**Mus musculus Plg Plasminogen [P20918]**

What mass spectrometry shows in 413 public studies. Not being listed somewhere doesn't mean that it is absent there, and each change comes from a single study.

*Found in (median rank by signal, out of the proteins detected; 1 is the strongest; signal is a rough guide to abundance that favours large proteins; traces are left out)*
- synovial fluid — rank 21 of 2000 (1 study)
- afferent mesenteric lymph — rank 11 of 330 (1 study)
- efferent mesenteric lymph — rank 13 of 350 (1 study)
- amniotic fluid — rank 17 of 530 (1 study)
- ascites — rank 38 of 1500 (2 studies, 25 to 50)
- blood serum — rank 22 of 350 (7 studies, 14 to 29)
- blood plasma — rank 25 of 440 (19 studies, middle half 24 to 30)
- cerebrospinal fluid — rank 50 of 900 (8 studies, middle half 32 to 55)
- bronchoalveolar lavage fluid — rank 30 of 320 (5 studies, 20 to 63)
- peritoneal fluid — rank 24 of 160 (1 study)
- blood plasma (Mus musculus with Candida albicans) — rank 48 of 450 (1 study)
- feces (microbial community with Mus musculus) — rank 76 of 750 (1 study)
- bloodstream-form parasites (Trypanosoma brucei brucei with Mus musculus) — rank 200 of 5300 (1 study)
- urine — rank 74 of 600 (6 studies, 35 to 170)
- calvaria — rank 240 of 4600 (1 study)
- diaphragm — rank 290 of 6100 (1 study)
- cecal submucosal edema — rank 170 of 2100 (1 study)
- epididymal white adipose tissue — rank 320 of 5500 (4 studies, 94 to 740)
- subcutaneous white adipose tissue — rank 350 of 6100 (3 studies, 330 to 450)
- subcutaneous adipose tissue — rank 370 of 6200 (2 studies, 360 to 380)
- abscess interface (Mus musculus with Staphylococcus aureus) — rank 240 of 2200 (1 study)
- visceral adipose tissue — rank 460 of 6300 (2 studies, 340 to 580)
- aorta — rank 340 of 2800 (6 studies, 250 to 790)
- adipose tissue — rank 520 of 6500 (1 study)
- lung tumor — rank 460 of 5000 (2 studies, 170 to 750)
- kidney abscess (Mus musculus with Staphylococcus aureus) — rank 310 of 2100 (1 study)
- muscle — rank 410 of 3500 (1 study)
- oral lavage — rank 100 of 200 (1 study)
- gonadal adipose tissue — rank 600 of 6400 (1 study)
- ovary — rank 630 of 6900 (2 studies, 310 to 960)
- right atrium — rank 570 of 5500 (2 studies, 260 to 880)
- cancer-associated fibroblasts — rank 570 of 5500 (1 study)
- saliva — rank 410 of 2700 (1 study)
- left atrium — rank 580 of 5300 (2 studies, 260 to 890)
- mammary xenograft tumor (Homo sapiens with Mus musculus) — rank 720 of 8100 (1 study)
- lung — rank 590 of 5400 (20 studies, middle half 310 to 1200)
- sciatic nerve — rank 600 of 5500 (6 studies, 310 to 720)
- thoracic aorta — rank 780 of 7900 (1 study)
- neuroblastoma tumor — rank 830 of 8200 (2 studies, 780 to 890)
- heart left ventricle — rank 500 of 2900 (7 studies, 290 to 990)
- seminal vesicle — rank 220 of 560 (1 study)
- heart infarct border zone — rank 520 of 2900 (1 study)
- tendon — rank 550 of 3000 (2 studies, 470 to 630)
- brain interstitial fluid — rank 240 of 510 (1 study)
- heart — rank 680 of 3500 (34 studies, middle half 380 to 900)
- skin — rank 600 of 2600 (4 studies, 280 to 2400)
- cornea — rank 410 of 1100 (1 study)
- gonadal white adipose tissue — rank 390 of 1000 (1 study)
- embryo head — rank 1000 of 7400 (1 study)
- right ventricle — rank 850 of 4800 (4 studies, 440 to 1200)
- paw skin — rank 1000 of 6900 (2 studies, 930 to 1100)
- kidney cortex — rank 540 of 1800 (1 study)
- colon epithelial cells — rank 1100 of 7300 (2 studies, 400 to 1900)
- peripheral nerve — rank 730 of 2900 (1 study)
- pelvis — rank 1000 of 6100 (1 study)
- liver — rank 960 of 4800 (91 studies, middle half 610 to 1200)
- left ventricle — rank 970 of 4700 (6 studies, 380 to 1100)
- brown adipose tissue — rank 870 of 3800 (12 studies, middle half 530 to 1200)
- submandibular gland — rank 900 of 3900 (1 study)
- colon (Mus musculus with Citrobacter rodentium) — rank 1000 of 4700 (1 study)
- bone marrow — rank 1300 of 7600 (2 studies, 810 to 1800)
- periodontal ligament — rank 320 of 460 (1 study)
- kidney — rank 1100 of 5100 (26 studies, middle half 830 to 1800)
- sublingual gland — rank 940 of 3900 (1 study)
- cochlea — rank 540 of 1300 (1 study)
- spleen — rank 1400 of 8100 (7 studies, 500 to 2600)
- femur — rank 940 of 3700 (2 studies, 160 to 1700)
- superior mesenteric artery — rank 770 of 2400 (1 study)
- forearm bone — rank 1300 of 6400 (1 study)
- back skin — rank 970 of 3600 (1 study)
- cecum — rank 1100 of 4200 (1 study)
- soleus muscle — rank 1100 of 4500 (6 studies, 760 to 1700)
- extensor digitorum longus muscle — rank 960 of 3400 (2 studies, 780 to 1100)
- hepatocytes — rank 1400 of 6600 (3 studies, 450 to 1500)
- testis — rank 1200 of 5500 (8 studies, middle half 1100 to 1400)
- middle cerebral artery — rank 550 of 1100 (1 study)
- colon epithelium (Mus musculus with Citrobacter rodentium) — rank 1400 of 6300 (1 study)
- gastrocnemius muscle — rank 960 of 3100 (6 studies, 720 to 1900)
- flexor digitorum brevis muscle — rank 720 of 1700 (1 study)
- back skin dermis — rank 790 of 1900 (1 study)
- skeletal muscle — rank 1100 of 3200 (16 studies, middle half 810 to 1300)
- cecal contents (microbial community with Mus musculus) — rank 840 of 1800 (1 study)
- small intestine — rank 1500 of 6000 (2 studies, 1300 to 1700)
- small mesenteric artery — rank 660 of 1100 (1 study)
- reticulocytes — rank 1000 of 2500 (1 study)
- muscle satellite cells — rank 1100 of 2700 (1 study)
- kidney (Mus musculus with Mouse kidney parvovirus) — rank 940 of 2100 (1 study)
- aortic root — rank 1000 of 2400 (1 study)
- forepaw — rank 1300 of 3500 (1 study)
- intestine — rank 1700 of 6000 (4 studies, 500 to 3000)
- dorsal root ganglion — rank 2000 of 7900 (3 studies, 1500 to 2100)
- muscle-tendon junction — rank 1300 of 3400 (1 study)
- tibialis anterior muscle — rank 1000 of 2000 (3 studies, 1000 to 1200)
- stomach — rank 2100 of 7700 (3 studies, 2100 to 2900)
- colon — rank 1700 of 4800 (7 studies, 320 to 3000)
- skeletal muscle fibers — rank 990 of 1600 (2 studies, 760 to 1200)
- pancreas — rank 2000 of 7000 (3 studies, 1400 to 2500)
- cardiomyocytes — rank 1800 of 5500 (1 study)
- aortic arch — rank 1100 of 1900 (2 studies)
- ear dermis — rank 1100 of 2000 (1 study)
- large intestine — rank 2300 of 7300 (1 study)
- prostate — rank 1500 of 3100 (2 studies, 1300 to 1700)
- thymus — rank 2500 of 7900 (2 studies, 2400 to 2500)
- quadriceps muscle — rank 1600 of 3100 (3 studies, 960 to 1700)
- jejunum — rank 2500 of 7600 (2 studies, 2200 to 2800)
- olfactory bulb — rank 1600 of 2800 (1 study)
- intestinal crypts — rank 2100 of 4100 (1 study)
- ileum — rank 2700 of 6100 (1 study)
- posterior presomitic mesoderm — rank 3000 of 7400 (1 study)
- hippocampal graft (Homo sapiens with Mus musculus) — rank 3100 of 7600 (1 study)
- primary hepatocytes — rank 2500 of 4900 (2 studies, 2000 to 3000)
- kidney glomerulus — rank 3400 of 8800 (1 study)
- rectus femoris muscle — rank 1900 of 2700 (1 study)
- gonadal white adipocytes — rank 3100 of 7600 (1 study)
- proximal colon — rank 2900 of 5900 (1 study)
- gastric epithelial cells — rank 2400 of 4400 (1 study)
- pancreatic islets — rank 3200 of 7200 (2 studies, 2500 to 3800)
- alveolar macrophages — rank 2400 of 4000 (1 study)
- spinal cord — rank 2200 of 3400 (4 studies, 1700 to 3500)
- thalamus — rank 3700 of 8800 (1 study)
- glomerulus — rank 3100 of 6200 (4 studies, 600 to 3500)
- liver endothelial cells — rank 2500 of 4100 (1 study)
- distal colon — rank 3100 of 6000 (1 study)
- cerebellum — rank 2800 of 4800 (2 studies, 2100 to 3600)
- prefrontal cortex — rank 3200 of 6200 (3 studies, 570 to 3800)
- blood basophils — rank 2600 of 3700 (1 study)
- brain — rank 3500 of 6600 (13 studies, middle half 2900 to 3900)
- cardiac outflow tract — rank 3400 of 6200 (1 study)
- circle of Willis — rank 2800 of 4000 (1 study)
- neocortex — rank 3200 of 5100 (1 study)
- frontal cortex — rank 3000 of 4200 (1 study)
- small intestine epithelium — rank 3300 of 4900 (1 study)
- hypothalamus — rank 3800 of 6300 (3 studies, 2700 to 4000)
- anterior presomitic mesoderm — rank 4200 of 7500 (1 study)
- somites — rank 4400 of 7500 (1 study)
- glomeruli — rank 5200 of 9700 (1 study)
- cerebral cortex — rank 4400 of 6800 (3 studies, 1500 to 4700)
- splenic red pulp macrophages — rank 4400 of 6400 (1 study)

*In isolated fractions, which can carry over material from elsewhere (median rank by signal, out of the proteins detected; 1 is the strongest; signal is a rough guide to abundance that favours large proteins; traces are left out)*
- liver, extracellular matrix — rank 27 of 2800 (1 study)
- blood plasma, extracellular vesicles — rank 35 of 1500 (3 studies, 29 to 60)
- blood serum, depleted of abundant proteins — rank 32 of 740 (5 studies, 27 to 95)
- bone marrow neutrophils, neutrophil extracellular traps (Mus musculus with SFTS virus) — rank 120 of 4200 (1 study)
- blood plasma, depleted of abundant proteins — rank 24 of 180 (1 study)
- bronchoalveolar lavage fluid, extracellular vesicles — rank 40 of 330 (1 study)
- blood serum, HDL — rank 64 of 610 (1 study)
- heart left ventricle, soluble fraction — rank 160 of 3800 (1 study)
- cerebrospinal fluid, depleted of abundant proteins — rank 45 of 220 (1 study)
- blood serum, glycoprotein enrichment — rank 89 of 600 (1 study)
- tail tendon, soluble fraction — rank 260 of 2600 (1 study)
- liver, post-nuclear supernatant — rank 350 of 3800 (1 study)
- blood serum, VLDL — rank 180 of 960 (1 study)
- heart, membranes — rank 500 of 4900 (1 study)
- heart, decellularized extracellular matrix — rank 380 of 2600 (1 study)
- Engelbreth-Holm-Swarm sarcoma, extracellular matrix — rank 320 of 1600 (1 study)
- brown adipose tissue, mitochondria — rank 550 of 4300 (1 study)
- liver, mitochondria — rank 420 of 2500 (2 studies, 370 to 470)
- liver, cytoplasm — rank 800 of 6600 (1 study)
- lung, extracellular vesicles — rank 510 of 2600 (1 study)
- pancreas, extracellular matrix-enriched fraction — rank 350 of 1200 (1 study)
- heart, mitochondria — rank 540 of 2500 (2 studies, 330 to 750)
- lung, integral membranes — rank 530 of 2200 (1 study)
- lung, nuclear extract — rank 990 of 7400 (1 study)
- kidney, extracted fraction — rank 620 of 2300 (1 study)
- liver, nucleus — rank 710 of 2800 (1 study)
- liver, pericentric heterochromatin — rank 640 of 2100 (1 study)
- kidney, nuclear extract — rank 1500 of 7200 (1 study)
- liver, nuclear extract — rank 1500 of 6500 (1 study)

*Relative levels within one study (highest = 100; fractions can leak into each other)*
- liver 100, kidney 56, brain 26
- tendon 100, skeletal muscle 26, muscle-tendon junction 23
- liver 100, kidney 68, brain 22
- subcutaneous white adipose tissue 100, lung 71, gonadal adipose tissue 65, heart 52, down to brain 6
- sciatic nerve 100, paw skin 51, dorsal root ganglion 38, dorsal spinal cord 5

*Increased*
- aorta arch of adult male Ldlr-/- mice; high-fat diet vs normal chow diet: 1.8× (n=5)
- primary B cells from mouse lymph nodes; MYCi361 vs untreated, both activated: 1.7× (n=3)
- B cells purified from lymph nodes of adult C57BL/6 mice; anti-CD40 (40 h) vs naive: 2.5× (n=3)
- tibial bone marrow of adult male C57BL/6JCrl mice; adenine-induced chronic kidney disease vs control diet, both vehicle-treated: 1.6× (n=5)
- primary CD4+ T cells from mice transduced with an empty vector; CD3/CD28 activation for 24 h vs non-stimulated, empty vector: 2× (n=4)
- primary CD4+ T cells from mice transduced with an empty vector; CD3/CD28 activation for 48 h vs non-stimulated, empty vector: 3× (n=4)
- colon of adult C57BL/6 mice; DSS-induced colitis vs healthy control: 1.9× (n=2)
- decellularized extracellular matrix of colon from mice; DSS colitis day 10 vs healthy: 4.7× (n=5)
- EpCAM+ colonic epithelial cells sorted from distal colon of C57BL/6 mice; wild-type C. rodentium-attached cells (6 dpi) vs uninfected: 1.7× (n=3)
- EpCAM+ colonic epithelial cells sorted from distal colon of C57BL/6 mice; C. rodentium-attached vs non-attached cells, wild-type infection at 6 dpi: 2.9× (n=3)
- EpCAM+ colonic epithelial cells sorted from distal colon of C57BL/6 mice; C. rodentium-attached vs non-attached cells, CRM12 infection at 6 dpi: 2.2× (n=3)
- corpus callosum of mice; lysolecithin lesion at 7 dpi vs no injection: quantified only in 7 dpi (n=4)
- distal colon of mice; treated vs untreated: 3.1× (n=8)
- left ventricular cardiac tissue of six-month-old mice; desmin knock-out vs wild type: 1.9× (n=5)
- kidney of adult mice; unilateral ureteral obstruction vs sham operation: 5.2× (n=5)
- kidney of male mice; ischemia-reperfusion injury vs sham, both on control diet: 3.5× (n=3)
- kidney of male mice; ischemia-reperfusion injury vs sham, both on methionine-deprived diet: 1.9× (n=3)
- mitochondria isolated from liver of adult C3H/HeJ mice; DEN-induced tumor vs saline-treated liver: 1.7× (n=8)
- mitochondria isolated from liver of adult C3H/HeJ mice; DEN-induced tumor vs nontumor tissue of DEN-treated mice: 1.6× (n=9)
- liver of BALB/c nude mice; SEKI melanoma xenograft cachexia vs tumour-free controls, females: 1.4× (n=2)
- liver of BALB/c nude mice; SEKI melanoma xenograft cachexia vs tumour-free controls, males: 1.4× (n=2)
- liver of male C57BL/6 mice; CCl4 vs olive oil control: 2.2× (n=3)
- liver of LAP-tTA/tetO-MYC mice; MYC-driven hepatocellular carcinoma (MYC on) vs normal liver (MYC off): 3.5× (n=9)
- liver of mice; advanced NASH (fibrotic) vs normal: 1.6× (n=8)
- liver of adult male CD2F1 mice; C26 tumour-bearing cachexia vs PBS control, both vehicle-treated: 1.5× (n=4)
- lung tissue of mice; bleomycin-induced fibrosis at day 28 vs healthy day 0: 1.5× (n=4)
- lung tissue of mice; bleomycin vs saline, in Vcan heterozygous mice: 4.5× (n=3)
- lung of adult C57BL/6J mice; bleomycin (21 days) vs PBS, in wild type: 2× (n=3)
- neocortex lysate of CD-1 mice; P0 vs E17: 2.6× (n=3)
- pancreas of mice; cerulein-induced acute pancreatitis vs sham: 2.9× (n=6)
- proximal colon of mice; treated vs untreated: 2.5× (n=8)
- skin of mice; skin incision vs sham: 5.6× (n=3)
- spleen of C57BL/6J mice; 4 weeks vs 1 week of age: 2× (n=10)
- spleen of C57BL/6J mice; 8 weeks vs 4 weeks of age: 1.5× (n=10)
- tears of adult female mice; corneal abrasion (18 h) vs basal, in Pax6+/+ mice: 6.4× (n=5)
- tears of adult female mice; corneal abrasion (18 h) vs basal, in Pax6+/- mutant mice: 28× (n=5)
- testis of 11-month-old male mice; human aromatase overexpression (AROM+) vs wild type: 4.2× (n=3)
- testis of six-week-old male C57 mice; NHWD870 (4 mg/kg, 3 weeks) vs untreated: 1.4× (n=3)

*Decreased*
- CD19+ B cells sorted from lymph nodes of adult C57BL/6 mice; LPS and IL-4 (24 h) vs naive: 1.6× (n=3)
- B cells purified from lymph nodes of adult C57BL/6 mice; anti-IgM (40 h) vs naive: 4.4× (n=3)
- B cells purified from lymph nodes of adult C57BL/6 mice; anti-IgM + anti-CD40 (40 h) vs naive: 3.1× (n=3)
- B cells purified from lymph nodes of adult C57BL/6 mice; anti-IgM + anti-CD40 + IL-4 (40 h) vs naive: 3.7× (n=3)
- B cells purified from lymph nodes of adult C57BL/6 mice; anti-IgM + IL-4 (40 h) vs naive: 3.1× (n=3)
- blood plasma of C57BL/6J wild-type mice; Candida albicans infection vs naive, in wild-type mice: 1.6× (n=6)
- blood plasma of 8-week-old C57BL/6J wild-type mice; yeast infection (72 h) vs naive, in wild-type mice: 1.6× (n=6)
- blood plasma of C57BL/6 (Black) mice; 5 days after Trypanosoma brucei brucei infection vs before infection, in control Black mice: 2.5× (n=4)
- blood plasma of haptoglobin-knockout mice; 5 days after Trypanosoma brucei brucei infection vs before infection, in haptoglobin-knockout mice: 2× (n=4)
- blood plasma of C57BL/6 (Black) mice; 12 days after Trypanosoma brucei brucei infection vs before infection, in control Black mice: 1.9× (n=3)
- serum of adult male DBA/2 mice; malaria-associated ARDS at 7 days post-infection vs uninfected control: 1.6× (n=4)
- serum of adult male DBA/2 mice; malaria-associated ARDS at 9 days post-infection vs uninfected control: 1.7× (n=4)
- DTT/ACN-treated serum of adult male DBA/2 mice; malaria-associated ARDS at 7 days post-infection vs uninfected control: 2.5× (n=4)
- DTT/ACN-treated serum of adult male DBA/2 mice; malaria-associated ARDS at 9 days post-infection vs uninfected control: 2.7× (n=4); this study has 2 more such comparisons
- membrane fraction of bone marrow cells from INR leukemic mice co-cultured with bone marrow endothelial cells; Compound 27 Elovl1 inhibitor (7 days) vs vehicle: quantified only in 7 d vehicle (n=3)
- extracellular vesicles from bronchoalveolar lavage fluid of C57BL/6J mice; ZL0454 vs no inhibitor, both with poly I:C: 3.1× (n=6)
- cecum of adult female C57BL/6J mice; germ-free vs conventional microbiota: 2.9× (n=7)
- epididymal visceral white adipose tissue of mice; 8 weeks high-fat diet vs 8 weeks regular chow: 6.3× (n=5)
- epididymal visceral white adipose tissue of mice; 4 weeks high-fat diet then 4 weeks chow vs 8 weeks regular chow: 2.5× (n=5)
- extracellular vesicles from J774 mouse macrophage cultures; Coxiella burnetii infection vs uninfected: 1.7×
- kidney of C57BL/6J mice; 4 weeks vs 1 week of age: 2× (n=10)
- kidney of male mice; methionine-deprived diet vs control diet, both after ischemia-reperfusion injury: 1.7× (n=3)
- liver of male C57BL/6 mice; NPLC0393 vs no NPLC0393, both with CCl4: 2.1× (n=3)
- liver of mice; liver-specific Lonp1 knockout vs wild type: 3.2× (n=3)
- liver of mice; partial hepatectomy vs control: 1.5× (n=7)
- lung of adult C57BL/6J mice; Adh5 knockout vs wild type, both bleomycin-treated: 1.7× (n=3)
- allograft tumors of mouse melanoma cells grown in C57BL/6 mice; Ndufs4 knockout vs non-targeting control: 1.9× (n=4)
- islets of Langerhans from young adult mice; beta-cell Atg7 knockout vs littermate control: 1.6× (n=3)
- skeletal muscle of C57BL/6N mice; CAG-TFAM overexpression vs control: 2.7× (n=4)

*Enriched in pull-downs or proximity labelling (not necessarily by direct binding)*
- anti-human alpha-1 antitrypsin immunoprecipitates from livers of male C57BL/6J mice; anti-Z-AAT immunoprecipitation in PiZ mice vs in wild-type mice: 6.8× (n=4)

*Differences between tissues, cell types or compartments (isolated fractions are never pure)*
- Mus musculus; dorsal spinal cord vs dorsal root ganglia: 7.4× lower (n=6)
- Mus musculus; kidney vs brain: 2.1× higher (n=2)
- Mus musculus; kidney vs brain: 3.1× higher (n=2)
- Mus musculus nuclear extract; kidney vs liver, ZT7: 2× lower (n=3)
- Mus musculus; abscess vs cortex, 4 days post infection: 2.2× higher (n=3)
- Mus musculus; liver vs brain: 3.9× higher (n=2)
- Mus musculus; liver vs brain: 4.6× higher (n=2)
- Mus musculus membranes; lung vs liver: 4.4× higher (n=3)
- heart tissue of mice; right atrium vs right ventricle: 1.7× higher (n=3)
- soleus muscle of mice, dissected into parts; tendon vs central muscle: 3.8× higher (n=4)
- soleus muscle of mice, dissected into parts; tendon vs muscle-tendon junction: 4× higher (n=4)